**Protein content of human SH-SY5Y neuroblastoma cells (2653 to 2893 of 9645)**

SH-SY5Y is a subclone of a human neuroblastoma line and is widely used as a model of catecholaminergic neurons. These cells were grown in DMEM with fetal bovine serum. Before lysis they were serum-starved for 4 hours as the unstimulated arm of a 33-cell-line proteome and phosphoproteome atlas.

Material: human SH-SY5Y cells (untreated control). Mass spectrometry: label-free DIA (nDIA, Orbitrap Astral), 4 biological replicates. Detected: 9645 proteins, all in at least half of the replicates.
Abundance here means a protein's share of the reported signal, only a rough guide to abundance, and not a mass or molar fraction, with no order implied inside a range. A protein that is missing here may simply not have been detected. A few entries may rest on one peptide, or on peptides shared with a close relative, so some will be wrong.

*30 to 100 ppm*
gene,protein name
ABCF3,ATP-binding cassette sub-family F member 3
ABI1,Abl interactor 1
ACTR10,Actin-related protein 10
ACY1,Aminoacylase-1
ADO,2-aminoethanethiol dioxygenase
AHNAK2,Protein AHNAK2
AK4,"Adenylate kinase 4, mitochondrial"
AKAP12,A-kinase anchor protein 12
AKAP8,A-kinase anchor protein 8
AKR1C1,Aldo-keto reductase family 1 member C1
ALG9,"Alpha-1,2-mannosyltransferase ALG9"
ANKFY1,Rabankyrin-5
AP1S1,AP-1 complex subunit sigma-1A
AP2A2,AP-2 complex subunit alpha-2
ARGLU1,Arginine and glutamate-rich protein 1
ARHGAP35,Rho GTPase-activating protein 35
ARHGAP36,Rho GTPase-activating protein 36
ARHGEF7,Rho guanine nucleotide exchange factor 7
ARID2,AT-rich interactive domain-containing protein 2
ARMC10,Armadillo repeat-containing protein 10
ATL2,Atlastin-2
ATP6V1D,V-type proton ATPase subunit D
ATRX,Transcriptional regulator ATRX
BABAM2,BRISC and BRCA1-A complex member 2
BCR,Breakpoint cluster region protein
BCS1L,Mitochondrial chaperone BCS1
BIN1,Myc box-dependent-interacting protein 1
BNIP1,Vesicle transport protein SEC20
C5orf22,UPF0489 protein C5orf22
C8orf33,UPF0488 protein C8orf33
CADM1,Cell adhesion molecule 1
CAMK2D,Calcium/calmodulin-dependent protein kinase type II subunit delta
CAST,Calpastatin
CBX8,Chromobox protein homolog 8
CCDC43,Coiled-coil domain-containing protein 43
CCDC6,Coiled-coil domain-containing protein 6
CCNK,Cyclin-K
CENPV,Centromere protein V
CEP131,Centrosomal protein of 131 kDa
CHD1,Chromodomain-helicase-DNA-binding protein 1
CHD7,Chromodomain-helicase-DNA-binding protein 7
CHMP1A,Charged multivesicular body protein 1a
CHMP1B,Charged multivesicular body protein 1b
CHTF18,Chromosome transmission fidelity protein 18 homolog
CMAS,N-acylneuraminate cytidylyltransferase
CNOT10,CCR4-NOT transcription complex subunit 10
CNOT3,CCR4-NOT transcription complex subunit 3
CNOT7,CCR4-NOT transcription complex subunit 7
COA7,Cytochrome c oxidase assembly factor 7
COX6B1,Cytochrome c oxidase subunit 6B1
CPD,Carboxypeptidase D
CPSF4,Cleavage and polyadenylation specificity factor subunit 4
CUL5,Cullin-5
CWC22,Pre-mRNA-splicing factor CWC22 homolog
CYB5R1,NADH-cytochrome b5 reductase 1
DCAF7,DDB1- and CUL4-associated factor 7
DDX52,Probable ATP-dependent RNA helicase DDX52
DERA,Deoxyribose-phosphate aldolase
DNAJC11,DnaJ homolog subfamily C member 11
DNMT3A,DNA (cytosine-5)-methyltransferase 3A
DOHH,Deoxyhypusine hydroxylase
DPP9,Dipeptidyl peptidase 9
DUSP12,Dual specificity protein phosphatase 12
EPDR1,Mammalian ependymin-related protein 1
ESF1,ESF1 homolog
ETHE1,"Persulfide dioxygenase ETHE1, mitochondrial"
EXOSC5,Exosome complex component RRP46
FBXO22,F-box only protein 22
FKBP5,Peptidyl-prolyl cis-trans isomerase FKBP5
FMNL2,Formin-like protein 2
FNBP1L,Formin-binding protein 1-like
GALK2,N-acetylgalactosamine kinase
GCA,Grancalcin
GCC1,GRIP and coiled-coil domain-containing protein 1
GEMIN4,Gem-associated protein 4
GINS4,DNA replication complex GINS protein SLD5
GLMN,Glomulin
GNE,Bifunctional UDP-N-acetylglucosamine 2-epimerase/N-acetylmannosamine kinase
GNG5,Guanine nucleotide-binding protein G(I)/G(S)/G(O) subunit gamma-5
GOSR2,Golgi SNAP receptor complex member 2
GSKIP,GSK3B-interacting protein
GSTZ1,Maleylacetoacetate isomerase
GTF3C1,General transcription factor 3C polypeptide 1
GTF3C2,General transcription factor 3C polypeptide 2
GTF3C3,General transcription factor 3C polypeptide 3
GTF3C5,General transcription factor 3C polypeptide 5
HBS1L,HBS1-like protein
HDHD2,Haloacid dehalogenase-like hydrolase domain-containing protein 2
HECTD1,E3 ubiquitin-protein ligase HECTD1
HMGCS2,"Hydroxymethylglutaryl-CoA synthase, mitochondrial"
HSBP1,Heat shock factor-binding protein 1
HSDL1,Inactive hydroxysteroid dehydrogenase-like protein 1
IAH1,Isoamyl acetate-hydrolyzing esterase 1 homolog
IDH3B,"Isocitrate dehydrogenase [NAD] subunit beta, mitochondrial"
IKBIP,Inhibitor of nuclear factor kappa-B kinase-interacting protein
IL1RAP,Interleukin-1 receptor accessory protein
IPO8,Importin-8
IRF2BP1,Interferon regulatory factor 2-binding protein 1
ISOC2,Isochorismatase domain-containing protein 2
IWS1,Protein IWS1 homolog
KIF22,Kinesin-like protein KIF22
KIF2C,Kinesin-like protein KIF2C
KNOP1,Lysine-rich nucleolar protein 1
LAMTOR4,Ragulator complex protein LAMTOR4
LANCL2,LanC-like protein 2
LARP4B,La-related protein 4B
LPCAT2,Lysophosphatidylcholine acyltransferase 2
LSM7,U6 snRNA-associated Sm-like protein LSm7
MAP2K6,Dual specificity mitogen-activated protein kinase kinase 6
MAPK10,Mitogen-activated protein kinase 10
MAPK8IP3,C-Jun-amino-terminal kinase-interacting protein 3
MAVS,Mitochondrial antiviral-signaling protein
MED1,Mediator of RNA polymerase II transcription subunit 1
MED20,Mediator of RNA polymerase II transcription subunit 20
MED23,Mediator of RNA polymerase II transcription subunit 23
MEMO1,Protein MEMO1
METTL16,RNA N(6)-adenosine-methyltransferase METTL16
MFN1,Mitofusin-1
MLH1,DNA mismatch repair protein Mlh1
MRPL13,Large ribosomal subunit protein uL13m
MRPL28,Large ribosomal subunit protein bL28m
MRPL53,Large ribosomal subunit protein mL53
MRPS10,Small ribosomal subunit protein uS10m
MT-ND2,NADH-ubiquinone oxidoreductase chain 2
MTCL3,Microtubule cross-linking factor 3
MTFP1,Mitochondrial fission process protein 1
MTX1,Metaxin-1
NCK1,SH2/SH3 adapter protein NCK1
NCOA5,Nuclear receptor coactivator 5
NDUFB2,"NADH dehydrogenase [ubiquinone] 1 beta subcomplex subunit 2, mitochondrial"
NFIA,Nuclear factor 1 A-type
NKRF,NF-kappa-B-repressing factor
NOC4L,Nucleolar complex protein 4 homolog
NOL10,Nucleolar protein 10
NOL6,Nucleolar protein 6
NRBP1,Nuclear receptor-binding protein
NT5DC1,5'-nucleotidase domain-containing protein 1
NUBP2,Cytosolic Fe-S cluster assembly factor NUBP2
NUDT16,U8 snoRNA-decapping enzyme
NXN,Nucleoredoxin
OARD1,ADP-ribose glycohydrolase OARD1
OSBPL8,Oxysterol-binding protein-related protein 8
OXA1L,Mitochondrial inner membrane protein OXA1L
OXCT1,"Succinyl-CoA:3-ketoacid coenzyme A transferase 1, mitochondrial"
PARD3,Partitioning defective 3 homolog
PAXX,Protein PAXX
PDXDC1,Pyridoxal-dependent decarboxylase domain-containing protein 1
PDXK,Pyridoxal kinase
PHPT1,14 kDa phosphohistidine phosphatase
PIGK,GPI-anchor transamidase
PIH1D1,PIH1 domain-containing protein 1
PITHD1,PITH domain-containing protein 1
PKN2,Serine/threonine-protein kinase N2
PNPO,Pyridoxine-5'-phosphate oxidase
POFUT2,GDP-fucose protein O-fucosyltransferase 2
POLR1B,DNA-directed RNA polymerase I subunit RPA2
POLR1E,DNA-directed RNA polymerase I subunit RPA49
POLR3E,DNA-directed RNA polymerase III subunit RPC5
PON2,Serum paraoxonase/arylesterase 2
PPIL4,Peptidyl-prolyl cis-trans isomerase-like 4
PPP1R8,Nuclear inhibitor of protein phosphatase 1
PPP1R9B,Neurabin-2
PPP2R5E,Serine/threonine-protein phosphatase 2A 56 kDa regulatory subunit epsilon isoform
PRCC,Proline-rich protein PRCC
PRKAG1,5'-AMP-activated protein kinase subunit gamma-1
PRKAR2B,cAMP-dependent protein kinase type II-beta regulatory subunit
PRKCA,Protein kinase C alpha type
PSMG3,Proteasome assembly chaperone 3
PTPN23,Tyrosine-protein phosphatase non-receptor type 23
PUM1,Pumilio homolog 1
PUM2,Pumilio homolog 2
RAB13,Ras-related protein Rab-13
RAMAC,RNA guanine-N7 methyltransferase activating subunit
RANBP17,Ran-binding protein 17
RBM15,RNA-binding protein 15
RBM26,RNA-binding protein 26
RBM7,RNA-binding protein 7
RBMXL1,"RNA binding motif protein, X-linked-like-1"
RCOR1,REST corepressor 1
RFX1,MHC class II regulatory factor RFX1
RIMOC1,RAB7A-interacting MON1-CCZ1 complex subunit 1
RMI2,RecQ-mediated genome instability protein 2
RNASEH2B,Ribonuclease H2 subunit B
RNF181,E3 ubiquitin-protein ligase RNF181
ROCK1,Rho-associated protein kinase 1
RPS19BP1,Active regulator of SIRT1
RPS6KA3,Ribosomal protein S6 kinase alpha-3
SAMHD1,Deoxynucleoside triphosphate triphosphohydrolase SAMHD1
SATB2,DNA-binding protein SATB2
SBNO1,Protein strawberry notch homolog 1
SCYL1,N-terminal kinase-like protein
SCYL2,SCY1-like protein 2
SDF2L1,Stromal cell-derived factor 2-like protein 1
SEC16A,Protein transport protein Sec16A
SEC24B,Protein transport protein Sec24B
SEPTIN8,Septin-8
SH3GLB1,Endophilin-B1
SH3GLB2,Endophilin-B2
SHPK,Sedoheptulokinase
SKIC2,Superkiller complex protein 2
SMARCD1,SWI/SNF-related matrix-associated actin-dependent regulator of chromatin subfamily D member 1
SMS,Spermine synthase
SNAP23,Synaptosomal-associated protein 23
SNRPC,U1 small nuclear ribonucleoprotein C
SORBS3,Vinexin
SOS1,Son of sevenless homolog 1
SPAG7,Sperm-associated antigen 7
SPIN1,Spindlin-1
SPTLC2,Serine palmitoyltransferase 2
SSNA1,Microtubule nucleation factor SSNA1
STAT3,Signal transducer and activator of transcription 3
STRBP,Spermatid perinuclear RNA-binding protein
STX7,Syntaxin-7
STXBP3,Syntaxin-binding protein 3
SURF6,Surfeit locus protein 6
TBC1D5,TBC1 domain family member 5
TGOLN2,Trans-Golgi network integral membrane protein 2
TLE3,Transducin-like enhancer protein 3
TMEM97,Sigma intracellular receptor 2
TNFAIP3,Tumor necrosis factor alpha-induced protein 3
TNKS1BP1,182 kDa tankyrase-1-binding protein
TOE1,Target of EGR1 protein 1
TP53BP2,Apoptosis-stimulating of p53 protein 2
TRIM33,E3 ubiquitin-protein ligase TRIM33
TRIQK,Triple QxxK/R motif-containing protein
TRMT1L,tRNA (guanine(27)-N(2))-dimethyltransferase
TRRAP,Transformation/transcription domain-associated protein
UHRF1,E3 ubiquitin-protein ligase UHRF1
VPS16,Vacuolar protein sorting-associated protein 16 homolog
VPS18,Vacuolar protein sorting-associated protein 18 homolog
VWA8,von Willebrand factor A domain-containing protein 8
WASL,Actin nucleation-promoting factor WASL
WDHD1,WD repeat and HMG-box DNA-binding protein 1
WIPF2,WAS/WASL-interacting protein family member 2
XAB2,Pre-mRNA-splicing factor SYF1
YARS2,"Tyrosine--tRNA ligase, mitochondrial"
ZC3H13,Zinc finger CCCH domain-containing protein 13
ZC3H4,Zinc finger CCCH domain-containing protein 4
ZNF598,E3 ubiquitin-protein ligase ZNF598
ZNRD2,Protein ZNRD2
ZRANB2,Zinc finger Ran-binding domain-containing protein 2